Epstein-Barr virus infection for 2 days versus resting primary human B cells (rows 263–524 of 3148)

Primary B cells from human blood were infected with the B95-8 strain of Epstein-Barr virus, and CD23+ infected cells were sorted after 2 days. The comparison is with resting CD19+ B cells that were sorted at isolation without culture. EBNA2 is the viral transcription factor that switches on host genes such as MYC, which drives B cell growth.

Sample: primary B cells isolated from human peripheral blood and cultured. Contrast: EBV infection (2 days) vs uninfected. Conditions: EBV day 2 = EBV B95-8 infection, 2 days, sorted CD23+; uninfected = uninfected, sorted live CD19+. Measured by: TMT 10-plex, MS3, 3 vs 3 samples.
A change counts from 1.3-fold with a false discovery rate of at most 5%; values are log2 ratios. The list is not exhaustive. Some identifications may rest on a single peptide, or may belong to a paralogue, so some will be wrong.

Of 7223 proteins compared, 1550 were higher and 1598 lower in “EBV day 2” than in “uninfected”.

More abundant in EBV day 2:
gene	description	log2 ratio	replicates agreeing	q
CD86	T-lymphocyte activation antigen CD86	+1.8	3/3	0.001
TOB2	Protein Tob2	+1.8	2/2	0.005
SH3RF1	E3 ubiquitin-protein ligase SH3RF1	+1.7	2/2	0.003
CCDC167	Coiled-coil domain-containing protein 167	+1.7	3/3	0.005
GOLIM4	Golgi integral membrane protein 4	+1.7	3/3	0.0007
LAMP3	Lysosome-associated membrane glycoprotein 3	+1.7	3/3	0.002
MYH3	Myosin-3	+1.7	3/3	0.008
TFRC	Transferrin receptor protein 1	+1.7	3/3	0.0008
NT5DC2	5'-nucleotidase domain-containing protein 2	+1.7	3/3	0.007
PPRC1	Peroxisome proliferator-activated receptor gamma coactivator-related protein 1	+1.7	3/3	0.002
IKZF2	Zinc finger protein Helios	+1.7	3/3	0.0008
NUS1	Dehydrodolichyl diphosphate synthase complex subunit NUS1	+1.7	3/3	0.003
ZBED4	Zinc finger BED domain-containing protein 4	+1.7	2/2	0.005
PDCD2L	Programmed cell death protein 2-like	+1.7	3/3	0.0005
ATF3	Cyclic AMP-dependent transcription factor ATF-3	+1.7	3/3	0.002
LTV1	Protein LTV1 homolog	+1.7	3/3	0.0009
AMMECR1	Nuclear protein AMMECR1	+1.7	3/3	0.002
HSP90AB1	Heat shock protein HSP 90-beta	+1.7	3/3	0.0002
DOT1L	Histone-lysine N-methyltransferase, H3 lysine-79 specific	+1.7	3/3	0.005
ANKRD52	Serine/threonine-protein phosphatase 6 regulatory ankyrin repeat subunit C	+1.7	3/3	0.0007
BORA	Protein aurora borealis	+1.6	2/2	0.03
ZNRD2	Protein ZNRD2	+1.6	3/3	0.0005
POLRMT	DNA-directed RNA polymerase, mitochondrial	+1.6	3/3	0.0009
MTERF3	Transcription termination factor 3, mitochondrial	+1.6	3/3	0.0005
STXBP4	Syntaxin-binding protein 4	+1.6	3/3	0.006
IKBIP	Inhibitor of nuclear factor kappa-B kinase-interacting protein	+1.6	3/3	0.0005
MAGED1	Melanoma-associated antigen D1	+1.6	3/3	0.001
TGDS	dTDP-D-glucose 4,6-dehydratase	+1.6	3/3	0.007
CAPRIN1	Caprin-1	+1.6	3/3	0.0004
CD69	Early activation antigen CD69	+1.6	3/3	0.005
IMMP2L	Mitochondrial inner membrane protease subunit 2	+1.6	2/2	0.008
TNFRSF13B	Tumor necrosis factor receptor superfamily member 13B	+1.6	3/3	0.02
MTMR4	Phosphatidylinositol-3,5-bisphosphate 3-phosphatase MTMR4	+1.6	3/3	0.001
RIOK2	Serine/threonine-protein kinase RIO2	+1.6	3/3	0.0005
TIMM8B	Mitochondrial import inner membrane translocase subunit Tim8 B	+1.6	3/3	0.004
CEBPB	CCAAT/enhancer-binding protein beta	+1.6	3/3	0.002
DOHH	Deoxyhypusine hydroxylase	+1.6	2/2	0.008
SLC25A33	Solute carrier family 25 member 33	+1.6	3/3	0.004
TET2	Methylcytosine dioxygenase TET2	+1.6	3/3	0.003
MTRR	Methionine synthase reductase	+1.6	3/3	0.001
PINX1	PIN2/TERF1-interacting telomerase inhibitor 1	+1.6	3/3	0.0005
EDRF1	Erythroid differentiation-related factor 1	+1.6	3/3	0.0005
ORC6	Origin recognition complex subunit 6	+1.6	3/3	0.002
NAT9	Alpha/beta-tubulin-N-acetyltransferase 9	+1.6	3/3	0.004
YBX1	Y-box-binding protein 1	+1.5	3/3	0.0007
FADS2	Acyl-CoA 6-desaturase	+1.5	3/3	0.01
SEMA7A	Semaphorin-7A	+1.5	3/3	0.0005
PTPRE	Receptor-type tyrosine-protein phosphatase epsilon	+1.5	3/3	0.0005
MSTO1	Protein misato homolog 1	+1.5	3/3	0.001
TTF2	Transcription termination factor 2	+1.5	3/3	0.0004
JAK3	Tyrosine-protein kinase JAK3	+1.5	3/3	0.0005
MX1	Interferon-induced GTP-binding protein Mx1	+1.5	3/3	0.005
PRMT3	Protein arginine N-methyltransferase 3	+1.5	3/3	0.0006
PSME3	Proteasome activator complex subunit 3	+1.5	3/3	0.0005
CDK5RAP1	Mitochondrial tRNA methylthiotransferase CDK5RAP1	+1.5	3/3	0.0005
B3GNT2	N-acetyllactosaminide beta-1,3-N-acetylglucosaminyltransferase 2	+1.5	2/2	0.007
CGREF1	Cell growth regulator with EF hand domain protein 1	+1.5	2/2	0.02
TRMT44	Probable tRNA (uracil-O(2)-)-methyltransferase	+1.5	3/3	0.002
CENPM	Centromere protein M	+1.5	3/3	0.003
TMEM131L	Transmembrane protein 131-like	+1.5	3/3	0.0002
ZUP1	Zinc finger-containing ubiquitin peptidase 1	+1.5	3/3	0.001
MCOLN2	Mucolipin-2	+1.5	3/3	0.0006
WARS1	Tryptophan--tRNA ligase, cytoplasmic	+1.5	3/3	0.0005
CD300A	CMRF35-like molecule 8	+1.5	3/3	0.003
VRK2	Serine/threonine-protein kinase VRK2	+1.5	3/3	0.0005
ECD	Protein ecdysoneless homolog	+1.5	3/3	0.002
ZNHIT6	Box C/D snoRNA protein 1	+1.5	3/3	0.0005
OIP5	Protein Mis18-beta	+1.5	3/3	0.003
FASTKD2	FAST kinase domain-containing protein 2, mitochondrial	+1.5	3/3	0.0005
TNFSF4	Tumor necrosis factor ligand superfamily member 4	+1.5	3/3	0.02
SLC25A17	Peroxisomal membrane protein PMP34	+1.5	3/3	0.003
SLX9	Ribosome biogenesis protein SLX9 homolog	+1.5	3/3	0.0005
IFIH1	Interferon-induced helicase C domain-containing protein 1	+1.5	3/3	0.0005
ABCF2	ATP-binding cassette sub-family F member 2	+1.5	3/3	0.0002
AURKA	Aurora kinase A	+1.5	3/3	0.02
OAT	Ornithine aminotransferase, mitochondrial	+1.5	3/3	0.0008
CHCHD5	Coiled-coil-helix-coiled-coil-helix domain-containing protein 5	+1.5	2/2	0.01
ITGAV	Integrin alpha-V	+1.5	3/3	0.0008
C8orf33	UPF0488 protein C8orf33	+1.5	3/3	0.0005
IPO4	Importin-4	+1.5	3/3	0.0006
DNAAF2	Protein kintoun	+1.4	3/3	0.0008
ZCCHC2	Zinc finger CCHC domain-containing protein 2	+1.4	3/3	0.001
SMN1	Survival motor neuron protein	+1.4	3/3	0.0007
ERAL1	GTPase Era, mitochondrial	+1.4	3/3	0.001
RBIS	Ribosomal biogenesis factor	+1.4	3/3	0.0007
SLC16A1	Monocarboxylate transporter 1	+1.4	3/3	0.006
MID1IP1	Mid1-interacting protein 1	+1.4	2/2	0.003
OGFOD1	Prolyl 3-hydroxylase OGFOD1	+1.4	3/3	0.0005
NOTCH1	Neurogenic locus notch homolog protein 1	+1.4	3/3	0.001
ALPL	Alkaline phosphatase, tissue-nonspecific isozyme	+1.4	3/3	0.0006
ASS1	Argininosuccinate synthase	+1.4	3/3	0.001
NAP1L1	Nucleosome assembly protein 1-like 1	+1.4	3/3	0.0005
SATB1	DNA-binding protein SATB1	+1.4	3/3	0.001
COA4	Cytochrome c oxidase assembly factor 4 homolog, mitochondrial	+1.4	2/2	0.008
TDG	G/T mismatch-specific thymine DNA glycosylase	+1.4	3/3	0.0006
NOLC1	Nucleolar and coiled-body phosphoprotein 1	+1.4	3/3	0.0004
KBTBD8	Kelch repeat and BTB domain-containing protein 8	+1.4	3/3	0.001
ATXN7L3B	Ataxin-7-like protein 3B	+1.4	3/3	0.001
ZNF275	Zinc finger protein 275	+1.4	3/3	0.002
LAMC1	Laminin subunit gamma-1	+1.4	3/3	0.0005
CLEC17A	C-type lectin domain family 17, member A	+1.4	3/3	0.002
HERC5	E3 ISG15--protein ligase HERC5	+1.4	3/3	0.0008
HSPH1	Heat shock protein 105 kDa	+1.4	3/3	0.0004
ETNK1	Ethanolamine kinase 1	+1.4	3/3	0.002
PUS7	Pseudouridylate synthase 7 homolog	+1.4	3/3	0.0005
BEND3	BEN domain-containing protein 3	+1.4	3/3	0.0009
ANKRD17	Ankyrin repeat domain-containing protein 17	+1.4	3/3	0.0005
RIOK1	Serine/threonine-protein kinase RIO1	+1.4	3/3	0.0009
ACACA	Acetyl-CoA carboxylase 1	+1.4	3/3	0.0007
EIF4G1	Eukaryotic translation initiation factor 4 gamma 1	+1.4	3/3	0.0003
TRUB2	Pseudouridylate synthase TRUB2, mitochondrial	+1.4	3/3	0.0005
GPR183	G-protein coupled receptor 183	+1.3	3/3	0.0006
MMACHC	Cyanocobalamin reductase / alkylcobalamin dealkylase	+1.3	2/2	0.03
IER5	Immediate early response gene 5 protein	+1.3	2/2	0.005
LRRC42	Leucine-rich repeat-containing protein 42	+1.3	3/3	0.001
TRIM44	Tripartite motif-containing protein 44	+1.3	2/2	0.005
ACOT7	Cytosolic acyl coenzyme A thioester hydrolase	+1.3	3/3	0.002
GNL2	Nucleolar GTP-binding protein 2	+1.3	3/3	0.001
RPUSD1	RNA pseudouridylate synthase domain-containing protein 1	+1.3	3/3	0.007
TSR1	Pre-rRNA-processing protein TSR1 homolog	+1.3	3/3	0.0005
NUFIP1	FMR1-interacting protein NUFIP1	+1.3	3/3	0.0007
AK4	Adenylate kinase 4, mitochondrial	+1.3	3/3	0.006
UHRF1	E3 ubiquitin-protein ligase UHRF1	+1.3	3/3	0.002
SLC39A8	Metal cation symporter ZIP8	+1.3	2/2	0.01
CHAF1A	Chromatin assembly factor 1 subunit A	+1.3	3/3	0.002
EIF4A1	Eukaryotic initiation factor 4A-I	+1.3	3/3	0.0005
CKS2	Cyclin-dependent kinases regulatory subunit 2	+1.3	3/3	0.006
KCTD5	BTB/POZ domain-containing protein KCTD5	+1.3	3/3	0.001
POLE2	DNA polymerase epsilon subunit 2	+1.3	3/3	0.002
TSTD2	Thiosulfate sulfurtransferase/rhodanese-like domain-containing protein 2	+1.3	3/3	0.004
TXLNA	Alpha-taxilin	+1.3	3/3	0.0005

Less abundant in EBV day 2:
gene name	name	matched species	log2 ratio	replicates agreeing	q
H2AC21	Histone H2A type 2-B	Homo sapiens	-1.0	3/3	0.001
BTLA	B- and T-lymphocyte attenuator	Homo sapiens	-1.0	3/3	0.004
MECP2	Methyl-CpG-binding protein 2	Homo sapiens	-1.0	3/3	0.0008
CD72	B-cell differentiation antigen CD72	Homo sapiens	-1.0	3/3	0.0009
CAPG	Macrophage-capping protein	Homo sapiens	-1.0	3/3	0.0006
ZNF652	Zinc finger protein 652	Homo sapiens	-1.0	3/3	0.0008
GPX1	Glutathione peroxidase 1	Homo sapiens	-1.0	3/3	0.0007
ELMO2	Engulfment and cell motility protein 2	Homo sapiens	-1.0	3/3	0.0005
CEMIP2	Cell surface hyaluronidase CEMIP2	Homo sapiens	-1.0	3/3	0.0005
FLI1	Friend leukemia integration 1 transcription factor	Homo sapiens	-1.0	3/3	0.0005
H1-4	Histone H1.4	Homo sapiens	-1.0	3/3	0.006
NSMCE2	E3 SUMO-protein ligase NSE2	Homo sapiens	-1.0	3/3	0.002
PTPRCAP	Protein tyrosine phosphatase receptor type C-associated protein	Homo sapiens	-1.0	2/2	0.006
MYO1F	Unconventional myosin-If	Homo sapiens	-1.0	3/3	0.001
PRDX2	Peroxiredoxin-2	Homo sapiens	-1.0	3/3	0.0008
RALGPS2	Ras-specific guanine nucleotide-releasing factor RalGPS2	Homo sapiens	-1.0	3/3	0.0005
KIAA1191	Putative monooxygenase p33MONOX	Homo sapiens	-1.0	3/3	0.003
CRYL1	Lambda-crystallin homolog	Homo sapiens	-1.0	3/3	0.0009
RGS14	Regulator of G-protein signaling 14	Homo sapiens	-1.0	3/3	0.0005
SIRT3	NAD-dependent protein deacetylase sirtuin-3, mitochondrial	Homo sapiens	-1.0	2/2	0.003
ANK3	Ankyrin-3	Homo sapiens	-1.0	2/2	0.02
SPTBN4	Spectrin beta chain, non-erythrocytic 4	Homo sapiens	-1.0	3/3	0.001
HDAC5	Histone deacetylase 5	Homo sapiens	-1.0	3/3	0.003
MCEE	Methylmalonyl-CoA epimerase, mitochondrial	Homo sapiens	-1.0	2/2	0.005
TSPO	Translocator protein	Homo sapiens	-1.0	3/3	0.0005
RIR1	Ribonucleoside-diphosphate reductase large subunit	Epstein-Barr virus	-1.0	2/2	0.04
NDUFB2	NADH dehydrogenase [ubiquinone] 1 beta subcomplex subunit 2, mitochondrial	Homo sapiens	-1.0	2/2	0.01
ALAD	Delta-aminolevulinic acid dehydratase	Homo sapiens	-1.0	3/3	0.003
HECA	Headcase protein homolog	Homo sapiens	-1.0	3/3	0.0007
AMPD3	AMP deaminase 3	Homo sapiens	-1.0	3/3	0.0005
CBR3	Carbonyl reductase [NADPH] 3	Homo sapiens	-1.0	3/3	0.0007
EEIG1	Early estrogen-induced gene 1 protein	Homo sapiens	-1.0	3/3	0.005
MAP2K3	Dual specificity mitogen-activated protein kinase kinase 3	Homo sapiens	-1.0	3/3	0.0006
PTGS1	Prostaglandin G/H synthase 1	Homo sapiens	-1.0	3/3	0.0005
RNASE6	Ribonuclease K6	Homo sapiens	-1.0	3/3	0.003
ATP2B4	Plasma membrane calcium-transporting ATPase 4	Homo sapiens	-1.0	3/3	0.003
BIN2	Bridging integrator 2	Homo sapiens	-1.0	3/3	0.0005
PECR	Peroxisomal trans-2-enoyl-CoA reductase	Homo sapiens	-1.0	3/3	0.0006
TMT1A	Thiol S-methyltransferase TMT1A	Homo sapiens	-1.0	3/3	0.001
THYN1	Thymocyte nuclear protein 1	Homo sapiens	-1.0	3/3	0.0009
FGD3	FYVE, RhoGEF and PH domain-containing protein 3	Homo sapiens	-1.0	3/3	0.0006
KLF12	Krueppel-like factor 12	Homo sapiens	-1.0	3/3	0.006
SAP30L	Histone deacetylase complex subunit SAP30L	Homo sapiens	-1.0	3/3	0.001
SLF2	SMC5-SMC6 complex localization factor protein 2	Homo sapiens	-1.0	2/2	0.01
SSBP3	Single-stranded DNA-binding protein 3	Homo sapiens	-1.0	3/3	0.007
AKAP7	A-kinase anchor protein 7 isoform gamma	Homo sapiens	-1.0	2/2	0.02
LRRK2	Leucine-rich repeat serine/threonine-protein kinase 2	Homo sapiens	-1.0	3/3	0.007
ARHGAP25	Rho GTPase-activating protein 25	Homo sapiens	-1.0	3/3	0.0006
CYBC1	Cytochrome b-245 chaperone 1	Homo sapiens	-1.0	3/3	0.0006
LHPP	Phospholysine phosphohistidine inorganic pyrophosphate phosphatase	Homo sapiens	-1.0	3/3	0.002
GNB5	Guanine nucleotide-binding protein subunit beta-5	Homo sapiens	-1.0	2/2	0.005
RRM2B	Ribonucleoside-diphosphate reductase subunit M2 B	Homo sapiens	-1.0	3/3	0.0005
HMGN2	Non-histone chromosomal protein HMG-17	Homo sapiens	-0.9	3/3	0.0009
SNX22	Sorting nexin-22	Homo sapiens	-0.9	2/2	0.03
ZNF414	Zinc finger protein 414	Homo sapiens	-0.9	3/3	0.0008
CCS	Copper chaperone for superoxide dismutase	Homo sapiens	-0.9	3/3	0.004
ARID4A	AT-rich interactive domain-containing protein 4A	Homo sapiens	-0.9	3/3	0.002
LRRC45	Leucine-rich repeat-containing protein 45	Homo sapiens	-0.9	2/2	0.02
SH3TC1	SH3 domain and tetratricopeptide repeat-containing protein 1	Homo sapiens	-0.9	3/3	0.004
KYAT1	Kynurenine--oxoglutarate transaminase 1	Homo sapiens	-0.9	3/3	0.0008
GALT	Galactose-1-phosphate uridylyltransferase	Homo sapiens	-0.9	3/3	0.001
SFXN3	Sideroflexin-3	Homo sapiens	-0.9	3/3	0.002
H3-3A	Histone H3.3	Homo sapiens	-0.9	3/3	0.0006
APPL1	DCC-interacting protein 13-alpha	Homo sapiens	-0.9	3/3	0.0005
CYTIP	Cytohesin-interacting protein	Homo sapiens	-0.9	3/3	0.004
SPIN1	Spindlin-1	Homo sapiens	-0.9	3/3	0.002
ANKMY2	Ankyrin repeat and MYND domain-containing protein 2	Homo sapiens	-0.9	3/3	0.002
CD180	CD180 antigen	Homo sapiens	-0.9	3/3	0.0006
PGGHG	Protein-glucosylgalactosylhydroxylysine glucosidase	Homo sapiens	-0.9	2/2	0.009
PHF1	PHD finger protein 1	Homo sapiens	-0.9	3/3	0.001
PNPLA7	Patatin-like phospholipase domain-containing protein 7	Homo sapiens	-0.9	2/2	0.007
FLOT2	Flotillin-2	Homo sapiens	-0.9	3/3	0.0008
SLC25A42	Mitochondrial coenzyme A transporter SLC25A42	Homo sapiens	-0.9	2/2	0.005
DDAH2	Putative hydrolase DDAH2	Homo sapiens	-0.9	3/3	0.001
TSTD1	Thiosulfate:glutathione sulfurtransferase	Homo sapiens	-0.9	3/3	0.0007
DAPP1	Dual adapter for phosphotyrosine and 3-phosphotyrosine and 3-phosphoinositide	Homo sapiens	-0.9	3/3	0.002
CAT	Catalase	Homo sapiens	-0.9	3/3	0.0005
ZBTB14	Zinc finger and BTB domain-containing protein 14	Homo sapiens	-0.9	3/3	0.0005
UHRF2	E3 ubiquitin-protein ligase UHRF2	Homo sapiens	-0.9	3/3	0.001
RRAS2	Ras-related protein R-Ras2	Homo sapiens	-0.9	3/3	0.0008
ING4	Inhibitor of growth protein 4	Homo sapiens	-0.9	3/3	0.0009
TGFBR2	TGF-beta receptor type-2	Homo sapiens	-0.9	3/3	0.003
H1-5	Histone H1.5	Homo sapiens	-0.9	3/3	0.001
PLEKHA2	Pleckstrin homology domain-containing family A member 2	Homo sapiens	-0.9	3/3	0.0005
ITGAX	Integrin alpha-X	Homo sapiens	-0.9	2/2	0.03
PHYKPL	5-phosphohydroxy-L-lysine phospho-lyase	Homo sapiens	-0.9	3/3	0.0007
ACSS1	Acetyl-coenzyme A synthetase 2-like, mitochondrial	Homo sapiens	-0.9	3/3	0.0005
PDPR	Pyruvate dehydrogenase phosphatase regulatory subunit, mitochondrial	Homo sapiens	-0.9	3/3	0.0007
KLHL14	Kelch-like protein 14	Homo sapiens	-0.9	2/2	0.007
BRI3	Membrane protein BRI3	Homo sapiens	-0.9	3/3	0.004
MYO1G	Unconventional myosin-Ig	Homo sapiens	-0.9	3/3	0.0005
SYNE1	Nesprin-1	Homo sapiens	-0.9	3/3	0.0005
NCEH1	Neutral cholesterol ester hydrolase 1	Homo sapiens	-0.9	3/3	0.006
RAPH1	Ras-associated and pleckstrin homology domains-containing protein 1	Homo sapiens	-0.9	3/3	0.0007
RUBCNL	Protein associated with UVRAG as autophagy enhancer	Homo sapiens	-0.9	2/2	0.01
H1-2	Histone H1.2	Homo sapiens	-0.9	3/3	0.002
SLC9A9	Sodium/hydrogen exchanger 9	Homo sapiens	-0.9	2/2	0.006
HIBADH	3-hydroxyisobutyrate dehydrogenase, mitochondrial	Homo sapiens	-0.9	2/2	0.03
ZBTB38	Zinc finger and BTB domain-containing protein 38	Homo sapiens	-0.9	3/3	0.003
CSTB	Cystatin-B	Homo sapiens	-0.9	3/3	0.0006
ECI1	Enoyl-CoA delta isomerase 1, mitochondrial	Homo sapiens	-0.9	3/3	0.0006
FAM53B	Protein FAM53B	Homo sapiens	-0.9	3/3	0.003
HP1BP3	Heterochromatin protein 1-binding protein 3	Homo sapiens	-0.9	3/3	0.0007
CKAP4	Cytoskeleton-associated protein 4	Homo sapiens	-0.9	3/3	0.006
GABPB2	GA-binding protein subunit beta-2	Homo sapiens	-0.9	3/3	0.002
HVCN1	Voltage-gated hydrogen channel 1	Homo sapiens	-0.9	3/3	0.0006
ADCY7	Adenylate cyclase type 7	Homo sapiens	-0.9	3/3	0.008
COTL1	Coactosin-like protein	Homo sapiens	-0.9	3/3	0.001
DENND4C	DENN domain-containing protein 4C	Homo sapiens	-0.9	3/3	0.0008
AKR7A2	Aflatoxin B1 aldehyde reductase member 2	Homo sapiens	-0.9	3/3	0.0008
BEND5	BEN domain-containing protein 5	Homo sapiens	-0.9	3/3	0.002
CTSH	Pro-cathepsin H	Homo sapiens	-0.9	3/3	0.003
HSD17B11	Estradiol 17-beta-dehydrogenase 11	Homo sapiens	-0.9	3/3	0.001
C7orf25	UPF0415 protein C7orf25	Homo sapiens	-0.9	3/3	0.005
GUSB	Beta-glucuronidase	Homo sapiens	-0.9	3/3	0.001
ANXA4	Annexin A4	Homo sapiens	-0.9	3/3	0.0008
DGLUCY	D-glutamate cyclase, mitochondrial	Homo sapiens	-0.9	3/3	0.0007
PACS1	Phosphofurin acidic cluster sorting protein 1	Homo sapiens	-0.9	3/3	0.0007
MAPK9	Mitogen-activated protein kinase 9	Homo sapiens	-0.9	2/2	0.01
IRF3	Interferon regulatory factor 3	Homo sapiens	-0.9	3/3	0.01
CAPN1	Calpain-1 catalytic subunit	Homo sapiens	-0.9	3/3	0.0007
NEIL1	Endonuclease 8-like 1	Homo sapiens	-0.9	3/3	0.0009
GAA	Lysosomal alpha-glucosidase	Homo sapiens	-0.9	3/3	0.002
CLMN	Calmin	Homo sapiens	-0.9	3/3	0.002
LANCL1	Glutathione S-transferase LANCL1	Homo sapiens	-0.9	3/3	0.0006
ITPRIP	Inositol 1,4,5-trisphosphate receptor-interacting protein	Homo sapiens	-0.9	3/3	0.001
SMUG1	Single-strand selective monofunctional uracil DNA glycosylase	Homo sapiens	-0.9	2/2	0.01
DGUOK	Deoxyguanosine kinase, mitochondrial	Homo sapiens	-0.9	3/3	0.0007
TUBB4A	Tubulin beta-4A chain	Homo sapiens	-0.9	3/3	0.01
TAGAP	T-cell activation Rho GTPase-activating protein	Homo sapiens	-0.9	3/3	0.001
DSN1	Kinetochore-associated protein DSN1 homolog	Homo sapiens	-0.9	3/3	0.0005